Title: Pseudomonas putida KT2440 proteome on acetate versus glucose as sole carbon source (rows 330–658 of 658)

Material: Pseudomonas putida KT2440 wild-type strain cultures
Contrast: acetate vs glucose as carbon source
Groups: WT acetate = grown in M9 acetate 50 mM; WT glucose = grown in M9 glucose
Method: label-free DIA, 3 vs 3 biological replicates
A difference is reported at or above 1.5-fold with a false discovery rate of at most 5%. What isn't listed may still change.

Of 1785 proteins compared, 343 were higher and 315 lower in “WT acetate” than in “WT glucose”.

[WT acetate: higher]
PP_5154 (Oxidoreductase, FAD-binding, putative) [Q88CM6]: 3.7×, 3/3 agree
oprH (Outer membrane protein H1) [Q88NM2]: 3.7×, 3/3 agree
PP_0545 (Aldehyde dehydrogenase family protein) [Q88QE9]: 3.7×, 3/3 agree
PP_1131 (Outer membrane lipoprotein, putative) [Q88NS3]: 3.6×, 3/3 agree
fusB (Elongation factor G 2) [Q88FI4]: 3.6×, 3/3 agree
cstA (Carbon starvation protein CstA) [Q88E27]: 3.6×, 3/3 agree
PP_2277 (Uncharacterized protein) [Q88KL3]: 3.5×, 3/3 agree
mmsA-1 (Methylmalonate-semialdehyde dehydrogenase) [Q88Q97]: 3.5×, 3/3 agree
putA (Bifunctional protein PutA) [Q88D80]: 3.5×, 3/3 agree
pvdE (Pyoverdine ABC export system, permease/ATP-binding protein) [Q88F82]: 3.5×, 3/3 agree
PP_4921 (Transporter, NCS1 nucleoside transporter family) [Q88DA6]: 3.5×, 3/3 agree
PP_4030 (Enoyl-CoA hydratase/isomerase family protein) [Q88FQ7]: 3.5×, 3/3 agree
PP_3431 (ThiJ/PfpI family protein) [Q88HC9]: 3.4×, 3/3 agree
potG (Polyamine-transporting ATPase) [Q88CK1]: 3.4×, 3/3 agree
sthA (Soluble pyridine nucleotide transhydrogenase) [Q88KY8]: 3.4×, 3/3 agree
PP_3361 (Aminotransferase, class III) [Q88HJ5]: 3.4×, 3/3 agree
PP_1478 (Xenobiotic reductase, putative) [Q88MU0]: 3.3×, 3/3 agree
mqo3 (Probable malate:quinone oxidoreductase 3) [Q88IS4]: 3.3×, 3/3 agree
hpd (4-hydroxyphenylpyruvate dioxygenase) [Q88HC7]: 3.3×, 3/3 agree
PP_3638 (Acyl-CoA dehydrogenase, putative) [Q88GT0]: 3.3×, 3/3 agree
PP_1070 (Amino acid ABC transporter, permease protein) [Q88NY3]: 3.3×, 3/3 agree
pntB (NAD(P) transhydrogenase subunit beta) [Q88RH4]: 3.3×, 3/3 agree
zwf-3 (Glucose-6-phosphate 1-dehydrogenase) [Q88C32]: 3.3×, 3/3 agree
PP_1526 (Beta-(1-3)-glucosyl transferase, putative) [Q88MP4]: 3.3×, 3/3 agree
PP_1549 (Transcriptional regulator, Cro/CI family) [Q88MM2]: 3.2×, 3/3 agree
PP_5267 (Cytochrome c5) [Q88CB4]: 3.2×, 3/3 agree
acnA (Aconitate hydratase) [Q88L24]: 3.2×, 3/3 agree
PP_3754 (Beta-ketothiolase) [Q88GH0]: 3.2×, 3/3 agree
mmsA-2 (Methylmalonate semialdehyde dehydrogenase) [Q88E01]: 3.2×, 3/3 agree
nuoK (NADH-quinone oxidoreductase subunit K) [Q88FG8]: 3.2×, 3/3 agree
cioA (Ubiquinol oxidase subunit I, cyanide insensitive) [Q88E17]: 3.1×, 3/3 agree
PP_0411 (Polyamine-transporting ATPase) [Q88QS7]: 3.1×, 3/3 agree
PP_3800 (Periplasmic protein) [Q88GC4]: 3.1×, 3/3 agree
acnB (Aconitate hydratase B) [Q88KF1]: 3.1×, 3/3 agree
csrA (Translational regulator CsrA) [Q88G93]: 3×, 3/3 agree
ansB (Glutaminase-asparaginase) [Q88K39]: 3×, 3/3 agree
PP_2448 (Gamma-glutamylputrescine oxidase) [Q88K44]: 3×, 3/3 agree
PP_0321 (L-threonine aldolase) [Q88R13]: 3×, 3/3 agree
PP_2505 (GAF domain/GGDEF domain protein) [Q88JY8]: 3×, 3/3 agree
PP_0426 (Membrane protein, putative) [Q88QR2]: 3×, 3/3 agree
oprQ (Outer membrane protein OprE3) [Q88R66]: 2.9×, 3/3 agree
pdxJ (Pyridoxine 5'-phosphate synthase) [Q88MY2]: 2.9×, 3/3 agree
PP_0584 (Methyl-accepting chemotaxis transducer) [Q88QB0]: 2.9×, 3/3 agree
PP_3796 (L-ornithine N5-oxygenase) [Q88GC8]: 2.8×, 3/3 agree
fadB (Fatty acid oxidation complex subunit alpha) [Q88L02]: 2.8×, 3/3 agree
fumC (Fumarate hydratase class II) [Q88M20]: 2.8×, 3/3 agree
PP_4620 (Fumarylacetoacetase) [Q88E48]: 2.8×, 3/3 agree
mdh (Probable malate dehydrogenase) [Q88Q44]: 2.8×, 3/3 agree
PP_1291 (PhoH family protein) [Q88NC1]: 2.8×, 3/3 agree
PP_0766 (DUF1329 domain-containing protein) [Q88PT2]: 2.8×, 3/3 agree
envZ (Histidine kinase) [Q88R86]: 2.8×, 3/3 agree
prpD (2-methylcitrate dehydratase) [Q88KF2]: 2.7×, 3/3 agree
PP_0596 (Beta-alanine--pyruvate transaminase) [Q88Q98]: 2.7×, 3/3 agree
PP_4067 (Acetyl-CoA carboxylase, biotin carboxylase, putative) [Q88FM2]: 2.7×, 3/3 agree
PP_2308 (Acyl-CoA thioesterase II, putative) [Q88KI2]: 2.7×, 3/3 agree
hfq (RNA-binding protein Hfq) [Q88DD3]: 2.7×, 3/3 agree
tolC (Agglutination protein) [Q88EE6]: 2.7×, 3/3 agree
PP_4054 (DUF2934 domain-containing protein) [Q88FN5]: 2.7×, 3/3 agree
PP_1057 (Transcriptional regulator, PadR family) [Q88NZ6]: 2.6×, 3/3 agree
PP_5278 (Aldehyde dehydrogenase family protein) [Q88CA3]: 2.6×, 3/3 agree
gltA (Citrate synthase) [Q88FA4]: 2.6×, 3/3 agree
PP_1494 (Response regulator/GGDEF domain protein) [Q88MS4]: 2.6×, 3/3 agree
PP_3128 (Exopolysaccharide biosynthesis/transport protein, putative) [Q88I73]: 2.5×, 3/3 agree
gcd (Glucose dehydrogenase (Pyrroloquinoline-quinone)) [Q88MX4]: 2.5×, 3/3 agree
PP_0576 (Lipoprotein, putative) [Q88QB8]: 2.5×, 3/3 agree
sodA (Superoxide dismutase) [Q88PA4]: 2.5×, 3/3 agree
PP_0541 (Acetyltransferase, GNAT family) [Q88QF3]: 2.5×, 3/3 agree
PP_1983 (Sensory box protein) [Q88LF0]: 2.5×, 3/3 agree
PP_0574 (DNA-binding response regulator, LuxR family) [Q88QC0]: 2.5×, 3/3 agree
cti (Esterified fatty acid cis/trans isomerase) [Q88KB4]: 2.4×, 3/3 agree
ndh (NADH dehydrogenase) [Q88Q70]: 2.4×, 3/3 agree
PP_3288 (Universal stress protein family) [Q88HR5]: 2.4×, 3/3 agree
PP_2080 (NAD-specific glutamate dehydrogenase) [Q88L55]: 2.4×, 3/3 agree
PP_0773 (OmpA family protein) [Q88PS5]: 2.4×, 3/3 agree
PP_2084 (Putative 4-hydroxy-4-methyl-2-oxoglutarate aldolase) [Q88L51]: 2.4×, 3/3 agree
PP_3808 (Antibiotic synthesis protein MbtH) [Q88GB6]: 2.3×, 3/3 agree
ccoP-2 (Cbb3-type cytochrome c oxidase subunit) [Q88F41]: 2.3×, 3/3 agree
PP_1598 (Zinc metalloprotease) [Q88MH3]: 2.3×, 3/3 agree
aguA (Agmatine deiminase) [Q88R68]: 2.3×, 3/3 agree
katG (Catalase-peroxidase) [Q88GQ0]: 2.3×, 3/3 agree
ttgC (Probable efflux pump outer membrane protein TtgC) [Q88N32]: 2.3×, 3/3 agree
csuC (Type 1 pili usher pathway chaperone CsuC) [Q88KC9]: 2.3×, 3/3 agree
hemB-1 (Delta-aminolevulinic acid dehydratase) [Q88IT6]: 2.2×, 3/3 agree
PP_2019 (Membrane protein, putative) [Q88LB6]: 2.2×, 3/3 agree
PP_0165 (GGDEF domain protein) [Q88RG5]: 2.2×, 3/3 agree
PP_3804 (Metal ABC transporter substrate-binding protein) [Q88GC0]: 2.2×, 3/3 agree
PP_3108 (Rhs-related protein) [Q88I91]: 2.2×, 3/3 agree
PP_2238 (Peptidase, M24 family protein) [Q88KQ2]: 2.2×, 3/3 agree
PP_2105 (DUF883 domain-containing protein) [Q88L30]: 2.2×, 3/3 agree
cadA-2 (Cadmium translocating P-type ATPase) [Q88CP1]: 2.2×, 3/3 agree
bioA (Adenosylmethionine-8-amino-7-oxononanoate aminotransferase) [Q88D44]: 2.2×, 3/3 agree
pepP (Aminopeptidase P II) [Q88CI1]: 2.2×, 3/3 agree
fadA (3-ketoacyl-CoA thiolase) [Q88L01]: 2.2×, 3/3 agree
PP_4975 (Long-chain acyl-CoA thioester hydrolase family protein) [Q88D52]: 2.1×, 3/3 agree
braF (Branched-chain amino acid ABC transporter, ATP-binding protein) [Q88NR7]: 2.1×, 3/3 agree
PP_1666 (DUF2066 domain-containing protein) [Q88MA8]: 2.1×, 3/3 agree
msbA (ATP-dependent lipid A-core flippase) [Q88D92]: 2.1×, 3/3 agree
PP_4949 (TldD/PmbA family protein) [Q88D78]: 2.1×, 3/3 agree
PP_0570 (Extracellular protein, putative) [Q88QC4]: 2.1×, 3/3 agree
arcB (Ornithine carbamoyltransferase, catabolic) [Q88P53]: 2.1×, 3/3 agree
PP_4594 (Cystathionine gamma-synthase, putative) [Q88E72]: 2.1×, 3/3 agree
PP_4981 (UPF0312 protein PP_4981) [Q88D47]: 2.1×, 3/3 agree
PP_4066 (Enoyl-CoA hydratase, putative) [Q88FM3]: 2.1×, 3/3 agree
PP_3530 (S-ureidoglycine aminohydrolase) [Q88H35]: 2×, 3/3 agree
PP_3765 (Transcriptional regulator MvaT, P16 subunit, putative) [Q88GF9]: 2×, 3/3 agree
PP_4222 (SyrP protein, putative) [Q88F76]: 2×, 3/3 agree
PP_0168 (Surface adhesion protein, putative) [Q88RG2]: 2×, 3/3 agree
rpoS (RNA polymerase sigma factor RpoS) [Q88ME8]: 2×, 3/3 agree
PP_3720 (NAD(P)H quinone oxidoreductase, putative) [Q88GK1]: 2×, 3/3 agree
oprE (Porin E) [Q88R99]: 2×, 3/3 agree
PP_2292 (Uncharacterized protein) [Q88KJ8]: 2×, 3/3 agree
petB (Cytochrome b) [Q88N94]: 2×, 3/3 agree
PP_1210 (DNA-binding stress protein, putative) [Q88NJ7]: 1.9×, 3/3 agree
bioD (ATP-dependent dethiobiotin synthetase BioD) [Q88QW8]: 1.9×, 3/3 agree
thiC (Phosphomethylpyrimidine synthase) [Q88DA5]: 1.9×, 3/3 agree
hflK (HflK protein) [Q88DD5]: 1.9×, 3/3 agree
hflC (Protein HflC) [Q88DD6]: 1.9×, 3/3 agree
PP_3140 (Glycosyl transferase, group 2 family protein) [Q88I61]: 1.9×, 3/3 agree
clpA (ATP-dependent Clp protease, ATP-binding subunit ClpA) [Q88FS5]: 1.9×, 3/3 agree
ribE-1 (Riboflavin synthase, alpha subunit) [Q88QH8]: 1.9×, 3/3 agree
PP_2335 (Citrate synthase) [Q88KF5]: 1.9×, 3/3 agree
PP_1488 (Methyl-accepting chemotaxis transducer) [Q88MT0]: 1.9×, 3/3 agree
PP_4983 (Flavin-containing monamine oxidase family protein) [Q88D45]: 1.9×, 3/3 agree
cyoB (Cytochrome o ubiquinol oxidase, subunit I) [Q88PN6]: 1.9×, 3/3 agree
iscS (Cysteine desulfurase IscS) [Q88PK8]: 1.9×, 3/3 agree
PP_2336 (Aconitate hydratase, putative) [Q88KF4]: 1.9×, 3/3 agree
PP_5182 (Aminotransferase, class III) [Q88CJ8]: 1.9×, 3/3 agree
arcD (Arginine/ornithine antiporter) [Q88P51]: 1.8×, 3/3 agree
PP_5395 (N(4)-bis(aminopropyl)spermidine synthase C-terminal domain-containing protein) [Q88BY9]: 1.8×, 3/3 agree
PP_3691 (DNA helicase-related protein) [Q88GN0]: 1.8×, 3/3 agree
cspD (Cold-shock protein CspD) [Q88FS3]: 1.8×, 3/3 agree
PP_0215 (Response regulator) [Q88RB8]: 1.8×, 3/3 agree
PP_0914 (GGDEF domain protein) [Q88PD6]: 1.8×, 3/3 agree
PP_4867 (Branched-chain amino acid ABC transporter, periplasmic amino acid-binding protein) [Q88DF8]: 1.8×, 3/3 agree
fadB1x (Enoyl-CoA hydratase/isomerase FadB1x) [Q88KS2]: 1.8×, 3/3 agree
fadD (Long-chain-fatty-acid-CoA ligase) [Q88EB7]: 1.8×, 3/3 agree
PP_1068 (Amino acid ABC transporter, ATP-binding protein) [Q88NY5]: 1.8×, 3/3 agree
PP_3186 (Transcriptional activator, putative) [Q88I16]: 1.8×, 3/3 agree
pepA (Probable cytosol aminopeptidase) [Q88P73]: 1.8×, 3/3 agree
oprI (Outer membrane lipoprotein OprI) [Q88KG8]: 1.8×, 3/3 agree
PP_1993 (Motility protein fimV) [Q88LE1]: 1.8×, 3/3 agree
PP_1372 (AAA+ ATPase domain-containing protein) [Q88N44]: 1.8×, 3/3 agree
PP_1987 (Methlytransferase, UbiE/COQ5 family) [Q88LE6]: 1.8×, 3/3 agree
PP_0368 (Acyl-CoA dehydrogenase, putative) [Q88QW6]: 1.7×, 3/3 agree
PP_0154 (Acetyl-CoA hydrolase/transferase family protein) [Q88RH5]: 1.7×, 3/3 agree
PP_0913 (Imelysin-like domain-containing protein) [Q88PD7]: 1.7×, 3/3 agree
arcC (Carbamate kinase) [Q88P54]: 1.7×, 3/3 agree
codA (Cytosine deaminase) [Q88I13]: 1.7×, 3/3 agree
ihfA (Integration host factor subunit alpha) [P0A126]: 1.7×, 3/3 agree
davD (Glutarate-semialdehyde dehydrogenase) [Q88RC0]: 1.7×, 3/3 agree
PP_0382 (Carbon-nitrogen hydrolase family protein) [Q88QV2]: 1.7×, 3/3 agree
ptsP (Phosphoenolpyruvate-protein phosphotransferase PtsP) [Q88CN5]: 1.7×, 3/3 agree
PP_0725 (TPR domain protein) [Q88PX3]: 1.7×, 3/3 agree
ttg2C (Toluene tolerance ABC transporter, periplasmic substrate-binding protein) [Q88P92]: 1.7×, 3/3 agree
PP_0370 (Acyl-CoA dehydrogenase family protein) [Q88QW4]: 1.7×, 3/3 agree
PP_1104 (AotO-related protein) [Q88NV0]: 1.7×, 3/3 agree
PP_5183 (Glutamine synthetase, putative) [Q88CJ7]: 1.7×, 3/3 agree
PP_4545 (3-oxoacyl-(Acyl-carrier-protein) synthase III, putative) [Q88EC1]: 1.6×, 3/3 agree
sdhA (Succinate dehydrogenase flavoprotein subunit) [Q88FA7]: 1.6×, 3/3 agree
arcA (Arginine deiminase) [Q88P52]: 1.6×, 3/3 agree
pmbA (PmbA protein) [Q88PA8]: 1.6×, 3/3 agree
cyoA (Cytochrome o ubiquinol oxidase, subunit II) [Q88PN7]: 1.6×, 3/3 agree
PP_0188 (Uroporphyrin-III C-methyltransferase, putative) [Q88RE3]: 1.6×, 3/3 agree
PP_0885 (Dipeptide ABC transporter, periplasmic peptide-binding protein) [Q88PG5]: 1.6×, 3/3 agree
nadB (L-aspartate oxidase) [Q88MZ2]: 1.6×, 3/3 agree
folE1 (GTP cyclohydrolase 1 1) [Q88LV4]: 1.6×, 3/3 agree
bfr (Ferroxidase) [Q88NX1]: 1.6×, 3/3 agree
cafA (Cytoplasmic axial filament protein) [Q88PB3]: 1.6×, 3/3 agree
cysB (Transcriptional regulator CysB) [Q88KG3]: 1.6×, 3/3 agree
quiP (Acyl-homoserine lactone acylase QuiP) [Q88NU6]: 1.6×, 3/3 agree
PP_2189 (DUF883 domain-containing protein) [Q88KV0]: 1.6×, 3/3 agree
PP_4704 (DUF748 domain-containing protein) [Q88DW4]: 1.6×, 3/3 agree
vacJ (VacJ lipoprotein) [Q88KX6]: 1.6×, 3/3 agree
PP_3095 (Chaperone-associated ATPase, putative) [Q88IA4]: 1.6×, 3/3 agree
PP_1941 (HTH tetR-type domain-containing protein) [Q88LJ1]: 1.5×, 3/3 agree
gnd (6-phosphogluconate dehydrogenase) [Q88FP6]: 1.5×, 3/3 agree
kgdA (2-oxoglutarate dehydrogenase, E1 component) [Q88FA9]: 1.5×, 3/3 agree
amn (AMP nucleosidase) [Q88DP5]: 1.5×, 3/3 agree
PP_0564 (DUF2333 family protein) [Q88QD0]: 1.5×, 3/3 agree
ilvB (Acetolactate synthase) [Q88DY8]: 1.5×, 3/3 agree

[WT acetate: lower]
adk (Adenylate kinase) [P0A136]: 2.6×, 3/3 agree
PP_4563 (S1 motif domain-containing protein) [Q88EA3]: 2.6×, 3/3 agree
ribF (Riboflavin biosynthesis protein) [Q88Q93]: 2.6×, 3/3 agree
dbpA (ATP-dependent RNA helicase DbpA) [Q88D75]: 2.6×, 3/3 agree
ribA (GTP cyclohydrolase-2) [Q88QH1]: 2.6×, 3/3 agree
surA (Chaperone SurA) [Q88QT4]: 2.5×, 3/3 agree
infA (Translation initiation factor IF-1) [P65117]: 2.5×, 3/3 agree
PP_0694 (Chromosome partitioning protein) [Q88Q04]: 2.5×, 3/3 agree
ppiC-2 (Peptidyl-prolyl cis-trans isomerase C) [Q88IC0]: 2.5×, 3/3 agree
PP_4517 (YecA family protein) [Q88EE8]: 2.5×, 3/3 agree
pgk (Phosphoglycerate kinase) [Q88D64]: 2.5×, 3/3 agree
gcvT-1 (Aminomethyltransferase) [Q88P67]: 2.5×, 3/3 agree
cobI (Precorrin-2 C20-methyltransferase) [Q88DJ8]: 2.5×, 3/3 agree
hisI (Phosphoribosyl-AMP cyclohydrolase) [Q88D15]: 2.5×, 3/3 agree
PP_1246 (Conserved domain protein) [Q88NG3]: 2.5×, 3/3 agree
eco (Ecotin) [Q88IC7]: 2.5×, 3/3 agree
fabD (Malonyl CoA-acyl carrier protein transacylase) [Q88LL7]: 2.5×, 3/3 agree
acpP (Acyl carrier protein) [Q88LL5]: 2.4×, 3/3 agree
rhlE (ATP-dependent RNA helicase RhlE) [Q88D48]: 2.4×, 3/3 agree
PP_1795 (Uncharacterized protein) [Q88LY1]: 2.4×, 3/3 agree
fabA (3-hydroxydecanoyl-[acyl-carrier-protein] dehydratase) [Q88FC4]: 2.4×, 3/3 agree
PP_4315 (Phenazine biosynthesis protein, PhzF family) [Q88EY5]: 2.4×, 3/3 agree
cysE (Serine O-acetyltransferase) [Q88PL0]: 2.4×, 3/3 agree
PP_1842 (Glutamine amidotransferase, class I) [Q88LT5]: 2.4×, 3/3 agree
trmJ (tRNA (cytidine/uridine-2'-O-)-methyltransferase TrmJ) [Q88PL1]: 2.4×, 3/3 agree
rpmC (Large ribosomal subunit protein uL29) [Q88QM7]: 2.4×, 3/3 agree
gshA (Glutamate--cysteine ligase) [Q88R90]: 2.3×, 3/3 agree
lolA (Outer-membrane lipoprotein carrier protein) [Q88FS9]: 2.3×, 3/3 agree
trpC (Indole-3-glycerol phosphate synthase) [Q88QR6]: 2.3×, 3/3 agree
PP_2355 (Response regulator) [Q88KD5]: 2.3×, 3/3 agree
lsfA (Antioxidant protein LsfA) [Q88R98]: 2.3×, 3/3 agree
rpsU (Small ribosomal subunit protein bS21) [P0A165]: 2.3×, 3/3 agree
hemC (Porphobilinogen deaminase) [Q88RE5]: 2.3×, 3/3 agree
PP_3406 (Acetyltransferase, GNAT family) [Q88HF3]: 2.3×, 3/3 agree
greA (Transcription elongation factor GreA) [Q88DU7]: 2.2×, 3/3 agree
hsdS (Type I restriction-modification system, S subunit) [Q88DS7]: 2.2×, 3/3 agree
PP_4199 (Lipoprotein, putative) [Q88F99]: 2.2×, 3/3 agree
pyrF (Orotidine 5'-phosphate decarboxylase) [Q88LW2]: 2.2×, 3/3 agree
oadA (Oxaloacetate decarboxylase, alpha subunit) [Q88C37]: 2.2×, 3/3 agree
accC-2 (Acetyl-CoA carboxylase, biotin carboxylase) [Q88C36]: 2.2×, 3/3 agree
rmlD (dTDP-4-dehydrorhamnose reductase) [Q88LZ2]: 2.2×, 3/3 agree
hupN (DNA-binding protein HU, form N) [Q88P78]: 2.2×, 3/3 agree
chev-2 (Chemotaxis protein CheV) [Q88L09]: 2.2×, 3/3 agree
mioC (MioC protein) [Q88E40]: 2.2×, 3/3 agree
PP_5201 (UPF0149 protein PP_5201) [Q88CI0]: 2.2×, 3/3 agree
PP_3931 (Transporter, sodium/sulfate symporter family) [Q88FZ5]: 2.2×, 3/3 agree
PP_4911 (ABC-type transport auxiliary lipoprotein component domain-containing protein) [Q88DB6]: 2.1×, 3/3 agree
tpx (Probable thiol peroxidase) [Q88GY0]: 2.1×, 3/3 agree
ispH (4-hydroxy-3-methylbut-2-enyl diphosphate reductase) [Q88Q89]: 2.1×, 3/3 agree
glpK (Glycerol kinase) [Q88NX8]: 2.1×, 3/3 agree
aceE (Pyruvate dehydrogenase E1 component) [Q88QZ5]: 2.1×, 3/3 agree
PP_1779 (Lipopolysaccharide ABC export system, ATP-binding protein) [Q88LZ7]: 2.1×, 3/3 agree
aceF (Acetyltransferase component of pyruvate dehydrogenase complex) [Q88QZ6]: 2.1×, 3/3 agree
PP_0998 (DUF5064 domain-containing protein) [Q88P55]: 2.1×, 3/3 agree
bioB (Biotin synthase) [Q88QX2]: 2.1×, 3/3 agree
PP_0425 (OsmC family protein) [Q88QR3]: 2.1×, 3/3 agree
pykA (Pyruvate kinase) [Q88N54]: 2.1×, 3/3 agree
deaD (ATP-dependent RNA helicase DeaD) [Q88LR1]: 2.1×, 3/3 agree
ttg2D (Toluene-tolerance protein) [Q88P91]: 2.1×, 3/3 agree
mnmA (tRNA-specific 2-thiouridylase MnmA) [Q88FR9]: 2.1×, 3/3 agree
xpt (Xanthine phosphoribosyltransferase) [Q88CB6]: 2.1×, 3/3 agree
PP_2147 (Peptidoglycan-binding protein CsiV) [Q88KZ2]: 2.1×, 3/3 agree
PP_3232 (Acetyltransferase, GNAT family) [Q88HX1]: 2.1×, 3/3 agree
rpiA (Ribose-5-phosphate isomerase A) [Q88CN0]: 2×, 3/3 agree
murF (UDP-N-acetylmuramoyl-tripeptide--D-alanyl-D-alanine ligase) [Q88N80]: 2×, 3/3 agree
maeB (Malic enzyme) [Q88CU5]: 2×, 3/3 agree
PP_1910 (Large ribosomal RNA subunit accumulation protein YceD) [Q88LM0]: 2×, 3/3 agree
PP_3248 (Dyp-type peroxidase family protein) [Q88HV5]: 2×, 3/3 agree
PP_3443 (Glyceraldehyde-3-phosphate dehydrogenase, putative) [Q88HB7]: 2×, 3/3 agree
PP_3909 (Uncharacterized protein) [Q88G17]: 2×, 3/3 agree
PP_1790 (Acylneuraminate cytidylyltransferase, putative) [Q88LY6]: 2×, 3/3 agree
trhO (tRNA uridine(34) hydroxylase) [Q88M17]: 2×, 3/3 agree
purD (Phosphoribosylamine--glycine ligase) [Q88DK2]: 2×, 3/3 agree
ibpA (Heat-shock protein IbpA) [Q88LF1]: 1.9×, 3/3 agree
PP_5304 (Lipoprotein, putative) [Q88C79]: 1.9×, 3/3 agree
tpiA (Triosephosphate isomerase) [Q88DV4]: 1.9×, 3/3 agree
rmlB (dTDP-glucose 4,6-dehydratase) [Q88LZ1]: 1.9×, 3/3 agree
rpmB (Large ribosomal subunit protein bL28) [Q88C99]: 1.9×, 3/3 agree
rph (Ribonuclease PH) [Q88C89]: 1.9×, 3/3 agree
sodB (Superoxide dismutase [Fe]) [Q88PD5]: 1.9×, 3/3 agree
PP_5118 (Thiosulfate sulfurtransferase, putative) [Q88CR2]: 1.9×, 3/3 agree
PP_5044 (GTP-binding protein TypA/BipA) [Q88CY5]: 1.9×, 3/3 agree
PP_1099 (Cold-shock domain family protein) [Q88NV5]: 1.9×, 3/3 agree
proC-2 (Pyrroline-5-carboxylate reductase) [Q88CT5]: 1.9×, 3/3 agree
cysS (Cysteine--tRNA ligase) [Q88IU4]: 1.9×, 3/3 agree
ahpC (Alkyl hydroperoxide reductase, C subunit) [Q88K52]: 1.9×, 3/3 agree
PP_4486 (Basic amino acid ABC transporter, periplasmic basic amino acid-binding protein) [Q88EH7]: 1.9×, 3/3 agree
gltD (Glutamate synthase, small subunit) [Q88CV5]: 1.9×, 3/3 agree
prfC (Peptide chain release factor 3) [Q88PH8]: 1.9×, 3/3 agree
hisC (Histidinol-phosphate aminotransferase) [Q88P86]: 1.9×, 3/3 agree
nusG (Transcription termination/antitermination protein NusG) [Q88QP6]: 1.9×, 3/3 agree
hisH (Imidazole glycerol phosphate synthase subunit HisH) [Q88R44]: 1.8×, 3/3 agree
PP_5232 (Transcriptional regulator SutA RNAP-binding domain-containing protein) [Q88CE9]: 1.8×, 3/3 agree
rpsJ (Small ribosomal subunit protein uS10) [Q88QN6]: 1.8×, 3/3 agree
PP_5324 (Response regulator) [Q88C59]: 1.8×, 3/3 agree
PP_1423 (tRNA-modifying protein YgfZ) [Q88MZ5]: 1.8×, 3/3 agree
era (GTPase Era) [Q88MY4]: 1.8×, 3/3 agree
ispG (4-hydroxy-3-methylbut-2-en-1-yl diphosphate synthase (flavodoxin)) [Q88PJ7]: 1.8×, 3/3 agree
fkpB (Peptidyl-prolyl cis-trans isomerase) [Q88Q90]: 1.8×, 3/3 agree
fliN (Flagellar motor switch protein FliN) [Q88EU6]: 1.8×, 3/3 agree
thyA (Thymidylate synthase) [Q88CN9]: 1.8×, 3/3 agree
folP (Dihydropteroate synthase) [Q88DV2]: 1.8×, 3/3 agree
xthA (Exodeoxyribonuclease III) [Q88IV9]: 1.8×, 3/3 agree
rpsN (Small ribosomal subunit protein uS14) [Q88QM2]: 1.8×, 3/3 agree
ispB (Octylprenyl diphosphate synthase) [Q88Q11]: 1.8×, 3/3 agree
nspC (Carboxynorspermidine/carboxyspermidine decarboxylase) [Q88IS0]: 1.8×, 3/3 agree
hisD (Histidinol dehydrogenase) [P59400]: 1.8×, 3/3 agree
obg (GTPase Obg) [Q88Q08]: 1.7×, 3/3 agree
purM (Phosphoribosylformylglycinamidine cyclo-ligase) [Q88MA9]: 1.7×, 3/3 agree
folD2 (Bifunctional protein FolD 2) [Q88KM5]: 1.7×, 3/3 agree
rpsP (Small ribosomal subunit protein bS16) [Q88MV6]: 1.7×, 3/3 agree
msrA (Peptide methionine sulfoxide reductase MsrA) [Q88QZ8]: 1.7×, 3/3 agree
rplP (Large ribosomal subunit protein uL16) [Q88QM8]: 1.7×, 3/3 agree
leuC (3-isopropylmalate dehydratase large subunit) [Q88LE8]: 1.7×, 3/3 agree
tsf (Elongation factor Ts) [Q88MH9]: 1.7×, 3/3 agree
dut (Deoxyuridine 5'-triphosphate nucleotidohydrolase) [Q88C95]: 1.7×, 3/3 agree
tgt (Queuine tRNA-ribosyltransferase) [Q88PL7]: 1.7×, 3/3 agree
PP_0820 (Acetyltransferase, GNAT family) [Q88PM9]: 1.7×, 3/3 agree
PP_1770 (3-phosphoshikimate 1-carboxyvinyltransferase) [Q88M05]: 1.7×, 3/3 agree
elbB (Enhancing lycopene biosynthesis protein 2) [Q88CG1]: 1.7×, 3/3 agree
PP_1157 (Acetolactate synthase, catabolic, putative) [Q877U6]: 1.7×, 3/3 agree
argJ (Arginine biosynthesis bifunctional protein ArgJ) [P59612]: 1.7×, 3/3 agree
PP_1895 (ABC transporter, ATP-binding protein) [Q88LN4]: 1.7×, 3/3 agree
leuD (3-isopropylmalate dehydratase small subunit) [Q88LE7]: 1.6×, 3/3 agree
minD (Site-determining protein) [Q88M42]: 1.6×, 3/3 agree
rplC (Large ribosomal subunit protein uL3) [Q88QN5]: 1.6×, 3/3 agree
hexR (HTH-type transcriptional regulator HexR) [Q88P32]: 1.6×, 3/3 agree
PP_4834 (SPFH domain/Band 7 family protein) [Q88DJ1]: 1.6×, 3/3 agree
PP_1078 (ABC transporter, ATP-binding protein, putative) [Q88NX5]: 1.6×, 3/3 agree
PP_1113 (Pyridoxal-phosphate dependent enzyme family protein) [Q88NU1]: 1.6×, 3/3 agree
tufB (Elongation factor Tu-B) [Q88QN7]: 1.6×, 3/3 agree
ccoP-1 (Cbb3-type cytochrome c oxidase subunit) [Q88F46]: 1.6×, 3/3 agree
murA (UDP-N-acetylglucosamine 1-carboxyvinyltransferase) [Q88P88]: 1.6×, 3/3 agree
rplB (Large ribosomal subunit protein uL2) [Q88QN2]: 1.6×, 3/3 agree
rplY (Large ribosomal subunit protein bL25) [Q88PX7]: 1.6×, 3/3 agree
rsmH (Ribosomal RNA small subunit methyltransferase H) [Q88N84]: 1.6×, 3/3 agree
cheW (Purine-binding chemotaxis protein CheW) [Q88EX0]: 1.5×, 3/3 agree
PP_4268 (Nucleoid-associated protein PP_4268) [Q88F31]: 1.5×, 3/3 agree
ychF (Ribosome-binding ATPase YchF) [Q88PX9]: 1.5×, 3/3 agree
rpsH (Small ribosomal subunit protein uS8) [Q88QM1]: 1.5×, 3/3 agree
gltB (Glutamate synthase, large subunit) [Q88CV4]: 1.5×, 3/3 agree
PP_0864 (Ornithine decarboxylase, putative) [Q88PI6]: 1.5×, 3/3 agree
gpmI (2,3-bisphosphoglycerate-independent phosphoglycerate mutase) [Q88CX4]: 1.5×, 3/3 agree
infC (Translation initiation factor IF-3) [Q88K26]: 1.5×, 3/3 agree
rplI (Large ribosomal subunit protein bL9) [Q88DF1]: 1.5×, 3/3 agree
hslO (33 kDa chaperonin) [Q88R81]: 1.5×, 3/3 agree
crc (Catabolite repression control protein) [Q88C91]: 1.5×, 3/3 agree
rplM (Large ribosomal subunit protein uL13) [Q88N97]: 1.5×, 3/3 agree
fabV (Enoyl-[acyl-carrier-protein] reductase [NADH]) [Q88E33]: 1.5×, 3/3 agree